**Homo sapiens RFLNA Refilin-A**

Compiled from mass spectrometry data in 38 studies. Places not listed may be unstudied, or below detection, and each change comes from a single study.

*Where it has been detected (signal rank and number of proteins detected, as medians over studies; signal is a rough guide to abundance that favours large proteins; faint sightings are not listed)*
* colon goblet cells	no. 2400 of 6800 (1 study)
* astrocytes (Homo sapiens with Human immunodeficiency virus 1 with Severe acute respiratory syndrome coronavirus 2)	no. 2200 of 5600 (1 study)
* SK-HEP-1 cells	no. 1900 of 3600 (1 study)
* astrocytes (Homo sapiens with Severe acute respiratory syndrome coronavirus 2)	no. 2300 of 5600 (1 study)
* astrocytes	no. 2400 of 5600 (1 study)
* meninges	no. 1900 of 3100 (1 study)
* skin tumor	no. 2900 of 6500 (1 study)
* H226 cells	no. 2100 of 3100 (1 study)
* transplanted colon organoids	no. 3100 of 6700 (1 study)
* endothelial colony forming cells	no. 3600 of 8300 (1 study)
* Caco-2 cells	no. 2900 of 5200 (1 study)
* bone marrow mesenchymal stem cells	no. 2600 of 4000 (1 study)
* midbrain organoids	no. 3400 of 6300 (1 study)
* Caco-2 cells (Homo sapiens with Severe acute respiratory syndrome coronavirus 2)	no. 3100 of 4900 (1 study)
* blood outgrowth endothelial cells	no. 4100 of 8300 (1 study)
* dermal fibroblasts	no. 3500 of 5900 (1 study)
* articular chondrocytes	no. 4000 of 7200 (1 study)
* cholangiocytes	no. 4300 of 7500 (1 study)
* AsPC-1 cells	no. 4100 of 6700 (1 study)
* KM12 cells	no. 4200 of 6700 (1 study)
* umbilical vein endothelial cells	no. 4000 of 6000 (2 studies, 3400 to 4600)
* HUVEC	no. 4200 of 6500 (3 studies, 1600 to 5400)
* DAOY cells	no. 4400 of 7000 (1 study)
* PSN1 cells	no. 5000 of 8900 (1 study)
* induced pluripotent stem cells	no. 4600 of 7300 (1 study)
* colon organoids	no. 4800 of 7400 (1 study)
* cardiac endothelial cells	no. 5400 of 8400 (1 study)
* kidney endothelial cells	no. 5600 of 8500 (1 study)
* iPSC-derived macrophages	no. 6400 of 9100 (1 study)

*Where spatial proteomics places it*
* nucleus (UniProt gives cytoplasm and cytoskeleton)	NCI-H727 cells

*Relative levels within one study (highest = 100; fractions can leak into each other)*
* MDA-MB-157 cells 100, SUM149PT cells 44, HCC1143 cells 8, MCF7 cells 8, down to HCC38 cells 6
* BT-549 cells 100, HCC1599 cells 60, MDA-MB-231 cells 45, MDA-MB-468 cells 44, down to SUM185PE cells 31

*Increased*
* differentiated cells vs stem cells — differentiated epithelial cells of human colon organoids grown in vitro vs stem cells of human colon organoids grown in vitro — 2× (n=3)
* embryoid body differentiation vs undifferentiated stem cells — embryoid bodies differentiated from human HS980 embryonic stem cells vs human HS980 embryonic stem cells — 2× (n=3)
* neoplastic parenchyma vs histologically healthy acinar parenchyma — microdissected parenchymal regions of pancreas from pancreatic ductal adenocarcinoma patients — 3.8× (n=9)
* induced hepatocytes vs iPSCs, both control — induced hepatocytes differentiated from human iPSCs in culture vs human induced pluripotent stem cells — 4.2× (n=5)
* day 4 vs day 0 of neuronal differentiation — H9 human embryonic stem cells differentiating into induced neurons by NGN2 induction — 5.4× (n=2)
* day 6 vs day 0 of neuronal differentiation — H9 human embryonic stem cells differentiating into induced neurons by NGN2 induction — 4.8× (n=2)
* day 8 vs day 0 of neuronal differentiation — H9 human embryonic stem cells differentiating into induced neurons by NGN2 induction — 4.5× (n=2)
* day 10 vs day 0 of neuronal differentiation — H9 human embryonic stem cells differentiating into induced neurons by NGN2 induction — 5.9× (n=2)
* day 12 vs day 0 of neuronal differentiation — H9 human embryonic stem cells differentiating into induced neurons by NGN2 induction — 6.1× (n=2)
* day 11 of differentiation vs day 0 iPSCs — human Ff-I01 iPSCs differentiated into hepatocyte-like cells in 2D culture — 2× (n=3)
* day 13 of differentiation vs day 0 iPSCs — human Ff-I01 iPSCs differentiated into hepatocyte-like cells in 2D culture — 4× (n=3)
* day 17 of differentiation vs day 0 iPSCs — human Ff-I01 iPSCs differentiated into hepatocyte-like cells in 2D culture — 2.8× (n=2)
* doxycycline-induced EWSR1-FLI1 knockdown vs untreated — human POE Ewing sarcoma cells with doxycycline-inducible EWSR1-FLI1 shRNA — 2.7× (n=3)
* Sertoli cell only syndrome vs obstructive azoospermia with normal spermatogenesis — formalin-fixed paraffin-embedded testis biopsies from men with azoospermia — 1.9× (n=9)

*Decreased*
* TNFa-mix vs untreated — human Caco-2 cells — 3.5× (n=6)
* day 1 vs day 0 of neuronal differentiation — H9 human embryonic stem cells differentiating into induced neurons by NGN2 induction — 1.4× (n=2)
* day 2 vs day 0 of neuronal differentiation — H9 human embryonic stem cells differentiating into induced neurons by NGN2 induction — 1.6× (n=2)
* day 7 of neuronal induction vs undifferentiated iPSCs — human iPSC-derived cells carrying doxycycline-inducible NGN2, cultured feeder-free — quantified only in iPSC (n=3)
* day 14 of neuronal induction vs undifferentiated iPSCs — human iPSC-derived cells carrying doxycycline-inducible NGN2, cultured feeder-free — quantified only in iPSC (n=3)
* day 4 of differentiation vs day 0 iPSCs — human Ff-I01 iPSCs differentiated into hepatocyte-like cells in 2D culture — 2.1× (n=2)
* differentiation day 2 (48 h) vs proliferating myoblasts (day -1) — immortalized human KM155C25 skeletal muscle satellite cells — 1.5× (n=3)
* differentiation day 3 (72 h) vs proliferating myoblasts (day -1) — immortalized human KM155C25 skeletal muscle satellite cells — 2× (n=3)
* differentiation day 4 (96 h) vs proliferating myoblasts (day -1) — immortalized human KM155C25 skeletal muscle satellite cells — 1.9× (n=3)

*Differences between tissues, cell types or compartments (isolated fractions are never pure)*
* nucleus vs whole cell input — human neural stem cells — quantified only in nucleus (n=4)
* nucleus vs cytosol — human neural stem cells — quantified only in nucleus (n=4)